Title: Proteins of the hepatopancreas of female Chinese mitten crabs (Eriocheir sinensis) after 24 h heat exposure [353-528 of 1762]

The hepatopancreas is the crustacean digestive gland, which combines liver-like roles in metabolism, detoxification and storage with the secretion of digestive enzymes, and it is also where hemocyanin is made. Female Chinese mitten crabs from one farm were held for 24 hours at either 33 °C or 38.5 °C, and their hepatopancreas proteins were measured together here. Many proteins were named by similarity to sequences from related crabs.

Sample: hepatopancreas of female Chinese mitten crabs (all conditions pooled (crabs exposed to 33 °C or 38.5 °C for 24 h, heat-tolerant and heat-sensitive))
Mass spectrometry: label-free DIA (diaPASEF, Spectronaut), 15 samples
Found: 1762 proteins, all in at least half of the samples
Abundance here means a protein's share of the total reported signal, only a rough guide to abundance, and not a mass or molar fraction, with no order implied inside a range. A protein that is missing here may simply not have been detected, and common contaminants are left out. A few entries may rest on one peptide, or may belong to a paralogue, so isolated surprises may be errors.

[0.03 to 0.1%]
gene_or_accession	protein_name	organism
ACAC	XP_045116107.1 LOW QUALITY PROTEIN: acetyl-CoA carboxylase-like	Portunus trituberculatus
Ace	XP_045110623.1 angiotensin-converting enzyme-like	Portunus trituberculatus
Aco2	XP_045134858.1 aconitate hydratase, mitochondrial-like	Portunus trituberculatus
ACP1	XP_027226683.1 low molecular weight phosphotyrosine protein phosphatase-like	Penaeus vannamei
actr2	XP_045130440.1 actin-related protein 2-B-like isoform X4	Portunus trituberculatus
ACX3	XP_045126041.1 acyl-coenzyme A oxidase 3, peroxisomal-like isoform X1	Portunus trituberculatus
AlaRS	KAG0728257.1 Alanine--tRNA ligase, cytoplasmic	Chionoecetes opilio
ALDH2	XP_045108112.1 aldehyde dehydrogenase, mitochondrial-like	Portunus trituberculatus
Aldh9a1	XP_045129661.1 LOW QUALITY PROTEIN: 4-trimethylaminobutyraldehyde dehydrogenase A-like	Portunus trituberculatus
AO2	XP_045108272.1 xanthine dehydrogenase-like isoform X1	Portunus trituberculatus
APPL1	XP_045125896.1 DCC-interacting protein 13-alpha-like isoform X1	Portunus trituberculatus
arpc1a-b	XP_045122303.1 actin-related protein 2/3 complex subunit 1A-B-like	Portunus trituberculatus
ARSI	KAG0714803.1 Arylsulfatase I	Chionoecetes opilio
Atp6ap1	XP_045126568.1 V-type proton ATPase subunit S1-like	Portunus trituberculatus
ATP6V0A1	XP_045136204.1 V-type proton ATPase 116 kDa subunit a1-like isoform X1	Portunus trituberculatus
ATPsynCF6	XP_045128633.1 ATP synthase-coupling factor 6, mitochondrial-like	Portunus trituberculatus
Bcap29	XP_045122769.1 B-cell receptor-associated protein 31-like	Portunus trituberculatus
calub	XP_042203915.1 calumenin-like	Homarus americanus
CAPS	XP_045102354.1 crustacean calcium-binding protein 23-like	Portunus trituberculatus
CCT8	XP_045134859.1 T-complex protein 1 subunit theta-like	Portunus trituberculatus
CDK5RAP3	KAG0723741.1 CDK5 regulatory subunit-associated protein 3	Chionoecetes opilio
CG5009	KAG0719987.1 putative peroxisomal acyl-coenzyme A oxidase 1	Chionoecetes opilio
CHKB	XP_045108138.1 choline/ethanolamine kinase-like	Portunus trituberculatus
chmp2b	XP_045128766.1 charged multivesicular body protein 2b-like	Portunus trituberculatus
Clca2	XP_045138892.1 calcium-activated chloride channel regulator 2-like	Portunus trituberculatus
Cnpy4	XP_045112241.1 protein canopy 4-like	Portunus trituberculatus
COX5A	XP_045122910.1 cytochrome c oxidase subunit 5A, mitochondrial-like	Portunus trituberculatus
Cp1	KAG0724320.1 Cathepsin L	Chionoecetes opilio
cpt2	AXY87732.1 carnitine O-palmitoyltransferase 2	Eriocheir sinensis
Cyp4c3	ASU43935.1 cytochrome P450 CYP4	Eriocheir sinensis
Dars1	XP_045117848.1 aspartate--tRNA ligase, cytoplasmic-like	Portunus trituberculatus
DHRS12	XP_045121440.1 dehydrogenase/reductase SDR family member 12-like	Portunus trituberculatus
eEF1gamma	XP_045130396.1 LOW QUALITY PROTEIN: elongation factor 1-gamma-like	Portunus trituberculatus
EIF2S2	XP_045112595.1 eukaryotic translation initiation factor 2 subunit 2-like isoform X1	Portunus trituberculatus
F40F8.1	KAG0719261.1 UMP-CMP kinase 2	Chionoecetes opilio
Fastkd3	KAG0722879.1 FAST kinase domain-containing protein 3, mitochondrial	Chionoecetes opilio
GAA	XP_045115115.1 lysosomal alpha-glucosidase-like	Portunus trituberculatus
Ganab	XP_045127494.1 neutral alpha-glucosidase AB-like	Portunus trituberculatus
gba-3	XP_045135421.1 lysosomal acid glucosylceramidase-like isoform X2	Portunus trituberculatus
ghrA	KAG0720521.1 Glyoxylate/hydroxypyruvate reductase A	Chionoecetes opilio
GlyP	XP_045108062.1 LOW QUALITY PROTEIN: glycogen phosphorylase-like	Portunus trituberculatus
hars	XP_045120782.1 histidine--tRNA ligase, cytoplasmic-like isoform X1	Portunus trituberculatus
HDLBP	XP_045123772.1 LOW QUALITY PROTEIN: vigilin-like	Portunus trituberculatus
HSD17B4	XP_045135751.1 peroxisomal multifunctional enzyme type 2-like isoform X1	Portunus trituberculatus
Hspe1	XP_042234106.1 10 kDa heat shock protein, mitochondrial-like	Homarus americanus
IMPA1	XP_045111704.1 inositol monophosphatase 2-like isoform X2	Portunus trituberculatus
LanB1	XP_045124405.1 LOW QUALITY PROTEIN: laminin subunit beta-1-like	Portunus trituberculatus
LARS1	XP_045118856.1 leucine--tRNA ligase, cytoplasmic-like	Portunus trituberculatus
LCP2	ADO65978.1 cathepsin L	Eriocheir sinensis
MDH2	XP_045119652.1 malate dehydrogenase, mitochondrial-like	Portunus trituberculatus
Mitofilin	XP_045107863.1 MICOS complex subunit MIC60-like isoform X2	Portunus trituberculatus
MTHFSD	XP_042209052.1 methenyltetrahydrofolate synthase domain-containing protein-like isoform X1	Homarus americanus
ncbi_126980362	XP_042203725.1 uncharacterized protein LOC121853568	Homarus americanus
ncbi_126982170	KAG0728810.1 hypothetical protein GWK47_031713	Chionoecetes opilio
ncbi_126988284	AHB62786.1 LDLa domain-containing C-type lectin	Eriocheir sinensis
ncbi_126989245	KAG0728600.1 Peptidyl-prolyl cis-trans isomerase CYP18-4	Chionoecetes opilio
ncbi_126989452	XP_045107666.1 NADH dehydrogenase [ubiquinone] 1 alpha subcomplex subunit 7-like	Portunus trituberculatus
ncbi_126999871	XP_045132432.1 uncharacterized protein LOC123516812	Portunus trituberculatus
ncbi_127001896	KAF2365032.1 Zinc finger BED-type	Trinorchestia longiramus
ncbi_127005080	XP_045106527.1 uncharacterized protein LOC123501639 isoform X2	Portunus trituberculatus
ncbi_127005873	ANG56300.1 leucine rich repeat only protein	Eriocheir sinensis
ncbi_127008807		
ncbi_127009515	ADV31336.1 metallothionein-1	Eriocheir sinensis
ncbi_127009562	XP_045100982.1 protein GOLM2-like isoform X7	Portunus trituberculatus
NXN	XP_045131678.1 nucleoredoxin-like	Portunus trituberculatus
Oplah	XP_045127364.1 5-oxoprolinase-like	Portunus trituberculatus
Papss1	XP_045135021.1 bifunctional 3'-phosphoadenosine 5'-phosphosulfate synthase-like isoform X1	Portunus trituberculatus
PFDN5	XP_045124925.1 prefoldin subunit 5-like	Portunus trituberculatus
Pgls	XP_045108371.1 6-phosphogluconolactonase-like	Portunus trituberculatus
Pipox	XP_045136990.1 peroxisomal sarcosine oxidase-like isoform X2	Portunus trituberculatus
pm20d1	XP_045121418.1 N-fatty-acyl-amino acid synthase/hydrolase PM20D1-like isoform X1	Portunus trituberculatus
PPID	XP_045128070.1 LOW QUALITY PROTEIN: peptidyl-prolyl cis-trans isomerase D-like	Portunus trituberculatus
Ppn	XP_045107298.1 kielin/chordin-like protein	Portunus trituberculatus
Psmc4	XP_045114678.1 26S proteasome regulatory subunit 6B	Portunus trituberculatus
Psmd13	XP_045112134.1 LOW QUALITY PROTEIN: 26S proteasome non-ATPase regulatory subunit 13-like	Portunus trituberculatus
Psmd8	XP_045125977.1 26S proteasome non-ATPase regulatory subunit 8-like	Portunus trituberculatus
Ptbp1	XP_045134720.1 polypyrimidine tract-binding protein 1-like isoform X17	Portunus trituberculatus
Ptgr1	KAG0710747.1 Prostaglandin reductase 1	Chionoecetes opilio
purb	XP_045117805.1 WAS/WASL-interacting protein family member 3-like isoform X2	Portunus trituberculatus
RAB35	XP_045583755.1 ras-related protein Rab-35-like isoform X4	Procambarus clarkii
RCN2	XP_045105034.1 LOW QUALITY PROTEIN: reticulocalbin-2-like	Portunus trituberculatus
RDX	XP_045122038.1 moesin/ezrin/radixin homolog 1-like	Portunus trituberculatus
RPL14	XP_045113805.1 60S ribosomal protein L14-like isoform X1	Portunus trituberculatus
RPL7A	KAG0729930.1 60S ribosomal protein L7a	Chionoecetes opilio
RpLP0	XP_045134891.1 60S acidic ribosomal protein P0-like	Portunus trituberculatus
RpLP2	XP_045102022.1 60S acidic ribosomal protein P2-like	Portunus trituberculatus
RPS13	XP_045138205.1 40S ribosomal protein S13	Portunus trituberculatus
RPS5	XP_045109672.1 40S ribosomal protein S5 isoform X1	Portunus trituberculatus
RPS7	XP_045127829.1 40S ribosomal protein S7-like	Portunus trituberculatus
Rsu1	XP_045119163.1 ras suppressor protein 1-like	Portunus trituberculatus
RTRAF	XP_045123414.1 RNA transcription, translation and transport factor protein-like	Portunus trituberculatus
SCP2	XP_045134125.1 sterol carrier protein 2-like	Portunus trituberculatus
scrib	XP_045119888.1 protein lap4-like isoform X1	Portunus trituberculatus
Sec63	XP_045120751.1 translocation protein SEC63 homolog isoform X2	Portunus trituberculatus
Set	XP_045108323.1 protein SET-like	Portunus trituberculatus
SLC15A2	XP_045110365.1 solute carrier family 15 member 1-like isoform X1	Portunus trituberculatus
Slc6a13	XP_045108066.1 sodium- and chloride-dependent GABA transporter 3-like	Portunus trituberculatus
smo-1	XP_042205488.1 small ubiquitin-related modifier-like	Homarus americanus
SPTBN1	XP_045137798.1 spectrin beta chain, non-erythrocytic 1-like isoform X16	Portunus trituberculatus
Stim	XP_045130770.1 stromal interaction molecule 2-like isoform X4	Portunus trituberculatus
SUGT1	XP_045113406.1 protein SGT1 homolog isoform X1	Portunus trituberculatus
SUMF1	XP_045111102.1 formylglycine-generating enzyme-like	Portunus trituberculatus
sw	XP_045108773.1 cytoplasmic dynein 1 intermediate chain-like isoform X2	Portunus trituberculatus
Tars1	XP_045122578.1 threonine--tRNA ligase 1, cytoplasmic-like isoform X1	Portunus trituberculatus
TGFBI	XP_045124324.1 LOW QUALITY PROTEIN: transforming growth factor-beta-induced protein ig-h3-like	Portunus trituberculatus
TGM1	XP_045106515.1 hemocyte protein-glutamine gamma-glutamyltransferase-like	Portunus trituberculatus
TM_0325	XP_045117353.1 uncharacterized oxidoreductase TM_0325-like	Portunus trituberculatus
TpnC41C	XP_045610355.1 troponin C, isotype gamma-like isoform X1	Procambarus clarkii
Trappc3	XP_045110525.1 trafficking protein particle complex subunit 3-like	Portunus trituberculatus
Uba1	AFK65746.1 ubiquitin-activating enzyme E1	Eriocheir sinensis
USP14	XP_045118626.1 ubiquitin carboxyl-terminal hydrolase 14-like	Portunus trituberculatus
USP24	XP_045607655.1 ubiquitin carboxyl-terminal hydrolase 24-like	Procambarus clarkii
WASF3	XP_045597620.1 wiskott-Aldrich syndrome protein family member 3-like isoform X3	Procambarus clarkii
XDH	KAG0710872.1 Xanthine dehydrogenase	Chionoecetes opilio

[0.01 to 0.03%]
gene_name	description	organism
acsbg2	XP_045102075.1 long-chain-fatty-acid--CoA ligase ACSBG2-like	Portunus trituberculatus
AIFM1	XP_045130580.1 apoptosis-inducing factor 1, mitochondrial-like	Portunus trituberculatus
Ald1	XP_045139160.1 fructose-bisphosphate aldolase-like	Portunus trituberculatus
ASL	XP_045109457.1 argininosuccinate lyase-like	Portunus trituberculatus
CCT2	XP_045110410.1 T-complex protein 1 subunit beta-like	Portunus trituberculatus
chmp4b	XP_045620542.1 charged multivesicular body protein 4b-like	Procambarus clarkii
COL4A1	XP_045126274.1 collagen alpha-5(IV) chain-like	Portunus trituberculatus
CTH	KAG0730139.1 Cystathionine gamma-lyase	Chionoecetes opilio
cyb5r2	XP_027216688.1 NADH-cytochrome b5 reductase 3-like isoform X3	Penaeus vannamei
CYP2L1	KAG0711435.1 Cytochrome P450 2L1	Chionoecetes opilio
CYP2L1	XP_045133381.1 cytochrome P450 2L1-like	Portunus trituberculatus
Fmr1	XP_045135458.1 synaptic functional regulator FMR1-like isoform X4	Portunus trituberculatus
Gatd3a	XP_045118306.1 glutamine amidotransferase-like class 1 domain-containing protein 3A, mitochondrial	Portunus trituberculatus
GMFG	KAG0729145.1 Glia maturation factor gamma	Chionoecetes opilio
hyi	KAG0723839.1 putative hydroxypyruvate isomerase	Chionoecetes opilio
ifi30	XP_045104594.1 gamma-interferon-inducible lysosomal thiol reductase-like	Portunus trituberculatus
Klc	XP_045110734.1 kinesin light chain-like isoform X2	Portunus trituberculatus
LMO7	XP_045597939.1 uncharacterized protein LOC123757969 isoform X1	Procambarus clarkii
LRRC57	XP_042238002.1 leucine-rich repeat-containing protein 57-like	Homarus americanus
ME1	XP_045107965.1 NADP-dependent malic enzyme-like isoform X3	Portunus trituberculatus
ncbi_126986055	XP_045586396.1 uncharacterized protein LOC123748245 isoform X2	Procambarus clarkii
ncbi_126994803	XP_045101499.1 uncharacterized protein LOC123498462	Portunus trituberculatus
ncbi_126997681	XP_045134905.1 uncharacterized protein LOC123518246 isoform X1	Portunus trituberculatus
ncbi_126998459	XP_045138824.1 microsomal triglyceride transfer protein large subunit-like isoform X1	Portunus trituberculatus
ncbi_127000255	XP_045121579.1 uncharacterized protein LOC123510452	Portunus trituberculatus
ncbi_127004870	XP_045106483.1 glutamic acid-rich protein-like isoform X1	Portunus trituberculatus
Ndg	XP_042231202.1 nidogen-like	Homarus americanus
Nme2	XP_045110942.1 nucleoside diphosphate kinase A 2-like	Portunus trituberculatus
Nme7	XP_045102842.1 nucleoside diphosphate kinase 7-like isoform X1	Portunus trituberculatus
Osbp	XP_045136046.1 oxysterol-binding protein 1-like isoform X2	Portunus trituberculatus
PARK7	XP_045112293.1 Parkinson disease protein 7-like	Portunus trituberculatus
Pfk	XP_045111800.1 ATP-dependent 6-phosphofructokinase-like isoform X10	Portunus trituberculatus
Pka-R1	XP_045133057.1 cAMP-dependent protein kinase type I regulatory subunit-like isoform X3	Portunus trituberculatus
PREP	XP_045134985.1 prolyl endopeptidase-like isoform X1	Portunus trituberculatus
PTPRS	XP_045102734.1 phosphatidylinositol phosphatase PTPRQ-like isoform X2	Portunus trituberculatus
RAB1A		Eriocheir sinensis
Rab6	XP_045124305.1 ras-related protein Rab-6A isoform X2	Portunus trituberculatus
rap1b	XP_042205206.1 ras-related protein Rap1 isoform X1	Homarus americanus
Rdh13	XP_042205909.1 retinol dehydrogenase 12-like	Homarus americanus
RGN	XP_045120333.1 regucalcin-like	Portunus trituberculatus
RpL10A	XP_045135849.1 60S ribosomal protein L10a-like	Portunus trituberculatus
RPL12	KAG0725873.1 60S ribosomal protein L12	Chionoecetes opilio
rpl36a	XP_045120673.1 60S ribosomal protein L44-like isoform X1	Portunus trituberculatus
RpL8	XP_045108665.1 LOW QUALITY PROTEIN: 60S ribosomal protein L8-like	Portunus trituberculatus
Sdr16c6	XP_045127037.1 short-chain dehydrogenase/reductase family 16C member 6-like isoform X2	Portunus trituberculatus
Septin7	XP_045123738.1 septin-7-like isoform X6	Portunus trituberculatus
SGPL1	XP_045132893.1 sphingosine-1-phosphate lyase 1-like	Portunus trituberculatus
shg	KAG0724386.1 DE-cadherin	Chionoecetes opilio
SIDT1	XP_045136874.1 SID1 transmembrane family member 2-like	Portunus trituberculatus
SNX6	XP_045136217.1 sorting nexin-6-like isoform X1	Portunus trituberculatus
SPR	XP_045138958.1 sepiapterin reductase-like isoform X1	Portunus trituberculatus
Sucla2	XP_045130815.1 succinate--CoA ligase	Portunus trituberculatus
TP02_0602	XP_045109231.1 protein disulfide-isomerase A4-like	Portunus trituberculatus
TpnC73F	XP_045114717.1 troponin C-like isoform X1	Portunus trituberculatus
Twf1	XP_045136761.1 twinfilin-1-like	Portunus trituberculatus
UBXN4	KAG0719811.1 UBX domain-containing protein 4	Chionoecetes opilio
urad	XP_045114391.1 2-oxo-4-hydroxy-4-carboxy-5-ureidoimidazoline decarboxylase-like	Portunus trituberculatus
VPS35	KAG7156570.1 Vacuolar protein sorting-associated protein 35-like	Homarus americanus
Xirp2	XP_045135661.1 fap1 adhesin-like	Portunus trituberculatus
Xpo1	XP_045115739.1 exportin-1-like isoform X1	Portunus trituberculatus
Xylb	KAG0712892.1 Xylulose kinase	Chionoecetes opilio
ZNF706	XP_045123015.1 zinc finger protein 706-like	Portunus trituberculatus